**YJU3 (Monoglyceride lipase), Saccharomyces cerevisiae**

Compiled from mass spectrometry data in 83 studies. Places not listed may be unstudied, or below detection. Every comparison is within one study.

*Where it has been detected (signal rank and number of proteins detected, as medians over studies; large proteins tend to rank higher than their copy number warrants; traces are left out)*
- cultured cells | rank 1200 of 3200 (71 studies, middle half 1000 to 1400)
- colonies | rank 1400 of 2500 (1 study)

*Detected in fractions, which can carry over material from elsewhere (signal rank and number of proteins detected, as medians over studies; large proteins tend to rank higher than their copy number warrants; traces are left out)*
- cultured cells, carbonate-washed membranes | rank 130 of 2900 (1 study)
- cultured cells, ER membranes, Rtn1 immunoisolation | rank 120 of 1600 (1 study)
- cultured cells, vacuoles | rank 190 of 1600 (4 studies, 99 to 300)
- cultured cells, ER membranes, Elo3 immunoisolation | rank 220 of 2100 (1 study)
- cultured cells, crude membranes | rank 360 of 3500 (1 study)
- cultured cells, mitochondria | rank 660 of 3000 (3 studies, 470 to 690)
- cultured cells, 6,000 g pellet | rank 770 of 4000 (1 study)
- cultured cells, 12,000 g pellet | rank 800 of 3600 (1 study)
- cultured cells, 1,000 g pellet | rank 930 of 3900 (1 study)
- cultured cells, nucleus | rank 880 of 3400 (1 study)
- cultured cells, vacuolar membrane | rank 780 of 2600 (1 study)
- cultured cells, 3,000 g pellet | rank 1000 of 3900 (1 study)
- cultured cells, insoluble fraction | rank 970 of 3300 (1 study)

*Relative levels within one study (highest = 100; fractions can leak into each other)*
- fractions of cultured cells: ER membranes, Rtn1 immunoisolation 100, carbonate-washed membranes 42, crude membranes 21, whole 11
- fractions of cultured cells: 6,000 g pellet 100, 1,000 g pellet 86, 3,000 g pellet 86, 12,000 g pellet 69, down to cytosol 2

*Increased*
- Saccharomyces cerevisiae chemostat cultures at dilution rate 0.2 per hour; nitrogen limitation (C/N 50) vs carbon limitation: 1.5× (n=2)
- chromatin fraction of alpha-factor G1-arrested Saccharomyces cerevisiae cells; Zeocin vs untreated, in wild-type cells: 1.4× (n=3)
- Saccharomyces cerevisiae BY4741 yeast cells; spe1 deletion vs wild type, both under 6 h nitrogen starvation: 1.8× (n=4)
- whole-cell homogenate of Saccharomyces cerevisiae (strain SSY122) cells grown in SCD medium; 2 ug/ml tunicamycin (3 h) vs untreated: 1.5× (n=3)

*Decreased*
- Saccharomyces cerevisiae P1 strain colonies grown 4 days on GMA medium; psr1 psr2 double deletion vs wild type: 1.5× (n=3)
- Saccharomyces cerevisiae cells; 42 °C for 60 min vs 25 °C, wild type: 2.8× (n=3)
- Saccharomyces cerevisiae cells; 37 °C for 60 min vs 25 °C, Hsf1-depleted Msn2/4-deleted cells: 3.1× (n=3)
- Saccharomyces cerevisiae cells; Hsf1 depletion with Msn2/Msn4 deletion vs wild type, at 37 °C for 60 min: 2.8× (n=3)
- clarified lysate of Saccharomyces cerevisiae BY4742 cells from log-phase culture; desiccated and rehydrated soluble fraction vs total lysate: 2.1× (n=3)

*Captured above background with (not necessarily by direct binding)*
- cobalt-affinity pull-downs from UV-irradiated Saccharomyces cerevisiae W303 cells; His-Hsc82 pull-down vs untagged strain pull-down: quantified only in His-Hsc82 WT (n=3)
- streptavidin pull-downs of biotinylated proteins from isolated mitochondria of Saccharomyces cerevisiae; intermembrane space APEX vs no APEX, wild type: quantified only in WT IMS-APEX (n=4)

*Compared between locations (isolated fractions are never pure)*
- Saccharomyces cerevisiae cells expressing Elo3 bait grown in SCD complete medium; Elo3-isolated ER membranes vs whole cell lysate: 2.7× higher (n=3)
- Saccharomyces cerevisiae cells expressing Rtn1 bait grown in SCD complete medium; Rtn1-isolated ER membranes vs whole cell lysate: 2.2× higher (n=3)